aadK Aminoglycoside 6-adenylyltransferase in Bacillus subtilis [P17585]

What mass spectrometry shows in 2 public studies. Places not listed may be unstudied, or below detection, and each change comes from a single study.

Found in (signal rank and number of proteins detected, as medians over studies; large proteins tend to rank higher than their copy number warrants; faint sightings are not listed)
  pellicle biofilm  #1300 of 2500 (1 study)

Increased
  3% ethanol (60 min) vs untreated, in stressosome deletion strain [Bacillus subtilis PY79 cells with clean deletion of rsbRA-rsbS and all other stressosome components]: quantified only in Deletion ethanol (n=3)
  20 h vs 8 h of biofilm growth [pellicle biofilm of Bacillus subtilis NCIB 3610]: 1.7x (n=3)
  32 h vs 8 h of biofilm growth [pellicle biofilm of Bacillus subtilis NCIB 3610]: 1.9x (n=3)